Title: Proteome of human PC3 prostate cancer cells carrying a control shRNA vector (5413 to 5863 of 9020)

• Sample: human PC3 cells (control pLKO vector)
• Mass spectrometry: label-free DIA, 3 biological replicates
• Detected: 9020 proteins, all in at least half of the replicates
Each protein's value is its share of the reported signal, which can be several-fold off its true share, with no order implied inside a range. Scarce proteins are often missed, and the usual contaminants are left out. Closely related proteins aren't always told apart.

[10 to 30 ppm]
gene	accession
ACE	P12821
ADD2	P35612
ADGRL1	O94910
ADPRH	P54922
AFG1L	Q8WV93
AFTPH	Q6ULP2
AGPAT4	Q9NRZ5
AHDC1	Q5TGY3
AK5	Q9Y6K8
ALG13	Q9NP73
ALKBH3	Q96Q83
ALS2	Q96Q42
AMBRA1	Q9C0C7
ANKLE2	Q86XL3
ANKRD27	Q96NW4
ANKRD50	Q9ULJ7
ANO1	Q5XXA6
AP4E1	Q9UPM8
AP5M1	Q9H0R1
ARAP3	Q8WWN8
ARHGAP18	Q8N392
ARHGAP24	Q8N264
ARHGAP26	Q9UNA1
ARHGEF11	O15085
ARHGEF16	Q5VV41
ARL6IP6	Q8N6S5
ARVCF	O00192
ASF1A	Q9Y294
ATG2A	Q2TAZ0
ATN1	P54259
ATP9B	O43861
ATR	Q13535
AURKAIP1	Q9NWT8
B4GALT1	P15291
BACH1	O14867
BAZ2A	Q9UIF9
BCR	P11274
BIRC2	Q13490
BLOC1S5	Q8TDH9
BMP2K	Q9NSY1
BOK	Q9UMX3
BOLA3	Q53S33
BORCS6	Q96GS4
BPNT2	Q9NX62
BRD3	Q15059
BRMS1	Q9HCU9
BTBD1	Q9H0C5
BUB1B	O60566
C16orf87	Q6PH81
C18orf32	Q8TCD1
C1orf52	Q8N6N3
C3	P01024
C3orf38	Q5JPI3
CABLES1	Q8TDN4
CACUL1	Q86Y37
CALCOCO1	Q9P1Z2
CALCOCO2	Q13137
CAMK2B	Q13554
CCDC59	Q9P031
CCDC90B	Q9GZT6
CCDC97	Q96F63
CCNDBP1	O95273
CDK13	Q14004
CDKN1B	P46527
CDKN3	Q16667
CEP76	Q8TAP6
CHAC2	Q8WUX2
CHAF1B	Q13112
CHTF18	Q8WVB6
CHUK	O15111
CINP	Q9BW66
CIT	O14578
CKAP2	Q8WWK9
CLCN3	P51790
CLDN11	O75508
CLEC16A	Q2KHT3
CLN3	Q13286
CLN5	O75503
COA3	Q9Y2R0
CPEB4	Q17RY0
CPNE8	Q86YQ8
CRIM1	Q9NZV1
CRTC1	Q6UUV9
CRTC2	Q53ET0
CSGALNACT2	Q8N6G5
CTCF	P49711
CTNNAL1	Q9UBT7
CTU1	Q7Z7A3
CYTH2	Q99418
DCAF11	Q8TEB1
DCUN1D3	Q8IWE4
DDB2	Q92466
DDX55	Q8NHQ9
DENND11	A4D1U4
DERL2	Q9GZP9
DGAT1	O75907
DHX35	Q9H5Z1
DHX40	Q8IX18
DMAC2	Q9NW81
DNAJB12	Q9NXW2
DNASE1L1	P49184
DOCK10	Q96BY6
DOLPP1	Q86YN1
DPAGT1	Q9H3H5
DPH1	Q9BZG8
DSCC1	Q9BVC3
DUSP4	Q13115
EARS2	Q5JPH6
EEF2K	O00418
EFNB3	Q15768
ELL	P55199
ELOA	Q14241
ENG	P17813
ENTPD6	O75354
EP400	Q96L91
ERCC4	Q92889
ETV4	P43268
EYA3	Q99504
FAM111A	Q96PZ2
FAM32A	Q9Y421
FAM83D	Q9H4H8
FARP1	Q9Y4F1
FASTKD3	Q14CZ7
FBXO4	Q9UKT5
FCHSD1	Q86WN1
FRMD5	Q7Z6J6
FRMD6	Q96NE9
FZD2	Q14332
GABPB1	Q06547
GATAD1	Q8WUU5
GET1	O00258
GFPT2	O94808
GGA3	Q9NZ52
GGPS1	O95749
GID4	Q8IVV7
GLCE	O94923
GLI3	P10071
GLMP	Q8WWB7
GM2A	P17900
GRAMD1A	Q96CP6
HACD2	Q6Y1H2
HAUS4	Q9H6D7
HAUS7	Q99871
HDHD2	Q9H0R4
HDHD3	Q9BSH5
HECTD4	Q9Y4D8
HIF1AN	Q9NWT6
HIRA	P54198
HOOK2	Q96ED9
HSP90AA4P	Q58FG1
HUS1	O60921
HVCN1	Q96D96
ICOSLG	O75144
IFIH1	Q9BYX4
IFIT3	O14879
IFT172	Q9UG01
IFT74	Q96LB3
IFT88	Q13099
IGFBP3	P17936
IL37	Q9NZH6
IL6ST	P40189
INO80C	Q6PI98
INO80E	Q8NBZ0
INPP4A	Q96PE3
INPP5F	Q9Y2H2
INTS15	Q96N11
IQCB1	Q15051
IRAK4	Q9NWZ3
IRF6	O14896
KANK1	Q14678
KATNAL1	Q9BW62
KATNB1	Q9BVA0
KBTBD2	Q8IY47
KCTD15	Q96SI1
KCTD21	Q4G0X4
KCTD9	Q7L273
KDM3A	Q9Y4C1
KDM4A	O75164
KDM4B	O94953
KDM5B	Q9UGL1
KHNYN	O15037
KIAA1143	Q96AT1
KIAA1671	Q9BY89
KIDINS220	Q9ULH0
KIF21A	Q7Z4S6
KLC3	Q6P597
KLF5	Q13887
KLHDC10	Q6PID8
KLHDC2	Q9Y2U9
KLHL18	O94889
KLHL42	Q9P2K6
KLHL5	Q96PQ7
KLHL7	Q8IXQ5
KNOP1	Q1ED39
L1RE1	Q9UN81
LATS1	O95835
LENG8	Q96PV6
LIMD2	Q9BT23
LMTK2	Q8IWU2
LYN	P07948
MAFF	Q9ULX9
MAN2A2	P49641
MAP3K6	O95382
MAPK8IP3	Q9UPT6
MAPKAPK5	Q8IW41
MAPKBP1	O60336
MATN2	O00339
MBIP	Q9NS73
MCL1	Q07820
MCOLN1	Q9GZU1
MEF2A	Q02078
MGA	Q8IWI9
MID1	O15344
MIF4GD	A9UHW6
MIS12	Q9H081
MIS18A	Q9NYP9
MKRN1	Q9UHC7
MLF2	Q15773
MLKL	Q8NB16
MLYCD	O95822
MMGT1	Q8N4V1
MOXD1	Q6UVY6
MRPL30	Q8TCC3
MRPL32	Q9BYC8
MRPS18C	Q9Y3D5
MSANTD2	Q6P1R3
MSRB2	Q9Y3D2
MT-ND4	P03905
MTFMT	Q96DP5
MTMR10	Q9NXD2
N4BP1	O75113
NAA80	Q93015
NAGPA	Q9UK23
NBEAL1	Q6ZS30
NCOR2	Q9Y618
NDOR1	Q9UHB4
NDST2	P52849
NDUFAF8	A1L188
NEK6	Q9HC98
NFAT5	O94916
NID1	P14543
NOCT	Q9UK39
NOVA1	P51513
NR2C2	P49116
NRAS	P01111
NSMCE2	Q96MF7
NUDT1	P36639
NUDT19	A8MXV4
NUP42	O15504
OCLN	Q16625
OGFOD3	Q6PK18
OPTN	Q96CV9
OXNAD1	Q96HP4
P3H3	Q8IVL6
PACS2	Q86VP3
PALM	O75781
PARP2	Q9UGN5
PCBD2	Q9H0N5
PCF11	O94913
PDF	Q9HBH1
PDPK1	O15530
PIK3R1	P27986
PIP4P2	Q8N4L2
PLA2G15	Q8NCC3
PLAUR	Q03405
PLEKHA1	Q9HB21
PLEKHM2	Q8IWE5
PLGRKT	Q9HBL7
PLSCR4	Q9NRQ2
PMS2	P54278
PNKD	Q8N490
POLE4	Q9NR33
POLG	P54098
POLR2D	O15514
POLR2F	P61218
POLR2M	P0CAP2
POLR3B	Q9NW08
POT1	Q9NUX5
PPCDC	Q96CD2
PPP1R16A	Q96I34
PPP6R2	O75170
PRC1	O43663
PRKCH	P24723
PROSER2	Q86WR7
PRR12	Q9ULL5
PTRH1	Q86Y79
PXMP2	Q9NR77
QRSL1	Q9H0R6
R3HDM1	Q15032
RAB20	Q9NX57
RAB4B	P61018
RABEP2	Q9H5N1
RALBP1	Q15311
RALGAPA2	Q2PPJ7
RAP1GAP2	Q684P5
RASA2	Q15283
RASA3	Q14644
RB1	P06400
RBM15B	Q8NDT2
RECQL5	O94762
REEP3	Q6NUK4
REEP4	Q9H6H4
RERE	Q9P2R6
RFTN1	Q14699
RFX3	P48380
RFX5	P48382
RGS17	Q9UGC6
RHBDF2	Q6PJF5
RIOK1	Q9BRS2
RLIG1	Q8N999
RNF34	Q969K3
RNGTT	O60942
ROR1	Q01973
RPS26	P62854
RPS6KC1	Q96S38
RTTN	Q86VV8
RUFY3	Q7L099
RUNDC1	Q96C34
RUSC1	Q9BVN2
SAMD1	Q6SPF0
SASH1	O94885
SBF2	Q86WG5
SCAP	Q12770
SCLY	Q96I15
SELENOO	Q9BVL4
SEMA3A	Q14563
SEMA3F	Q13275
SEMA4C	Q9C0C4
SETMAR	Q53H47
SETX	Q7Z333
SFT2D2	O95562
SGTB	Q96EQ0
SH2D5	Q6ZV89
SHARPIN	Q9H0F6
SIDT1	Q9NXL6
SIGMAR1	Q99720
SIK2	Q9H0K1
SKA3	Q8IX90
SLC15A4	Q8N697
SLC25A14	O95258
SLC25A26	Q70HW3
SLC29A1	Q99808
SLC35B1	P78383
SLC35F5	Q8WV83
SLC44A2	Q8IWA5
SLC7A1	P30825
SLC9A8	Q9Y2E8
SMC5	Q8IY18
SMTN	P53814
SMYD2	Q9NRG4
SNX7	Q9UNH6
SP1	P08047
SPAG1	Q07617
SPAG5	Q96R06
SPART	Q8N0X7
SPATC1L	Q9H0A9
SPECC1	Q5M775
SPECC1L	Q69YQ0
SPICE1	Q8N0Z3
SSNA1	O43805
STK11IP	Q8N1F8
STK17A	Q9UEE5
SUGCT	Q9HAC7
SYDE1	Q6ZW31
SYNM	O15061
SYNPO	Q8N3V7
TACC3	Q9Y6A5
TAF4	O00268
TAF6	P49848
TAF7	Q15545
TAF9B	Q9HBM6
TAGLN3	Q9UI15
TAOK3	Q9H2K8
TARBP1	Q13395
TAX1BP1	Q86VP1
TBC1D2B	Q9UPU7
TBC1D8B	Q0IIM8
TBCK	Q8TEA7
TBP	P20226
TCTN3	Q6NUS6
TDRD7	Q8NHU6
TENT4B	Q8NDF8
TGFB2	P61812
TGOLN2	O43493
THTPA	Q9BU02
TLCD4	Q96MV1
TMED3	Q9Y3Q3
TMEM120A	Q9BXJ8
TMEM126B	Q8IUX1
TMEM168	Q9H0V1
TMEM209	Q96SK2
TMEM248	Q9NWD8
TMEM35B	Q8NCS4
TMEM41B	Q5BJD5
TMEM59	Q9BXS4
TMEM63B	Q5T3F8
TNIP1	Q15025
TNK1	Q13470
TOP3B	O95985
TRAPPC13	A5PLN9
TRAPPC2/TRAPPC2B	P0DI81
TRIM38	O00635
TRIM9	Q9C026
TRMU	O75648
TRPC4AP	Q8TEL6
TSC1	Q92574
TSC22D2	O75157
TSC22D4	Q9Y3Q8
TTC33	Q6PID6
TTC7B	Q86TV6
TUBGCP5	Q96RT8
TUBGCP6	Q96RT7
TXNDC9	O14530
UBAC2	Q8NBM4
UBE2F	Q969M7
UBE2W	Q96B02
UBL7	Q96S82
UBN2	Q6ZU65
UGCG	Q16739
UGT1A1	P22309
UNK	Q9C0B0
URGCP	Q8TCY9
USF1	P22415
USP36	Q9P275
UTP11	Q9Y3A2
VPS72	Q15906
WASF1	Q92558
WDFY3	Q8IZQ1
WDR24	Q96S15
WDR35	Q9P2L0
WDR41	Q9HAD4
WDR45	Q9Y484
WLS	Q5T9L3
WRN	Q14191
XYLT2	Q9H1B5
YIPF6	Q96EC8
YPEL5	P62699
ZBTB7A	O95365
ZCCHC17	Q9NP64
ZFAND6	Q6FIF0
ZFYVE16	Q7Z3T8
ZFYVE9	O95405
ZKSCAN1	P17029
ZMYND11	Q15326
ZNF217	O75362
ZNF24	P17028
ZNF512B	Q96KM6
ZNF525	Q8N782
ZNF579	Q8NAF0
ZNHIT3	Q15649
ZNRF2	Q8NHG8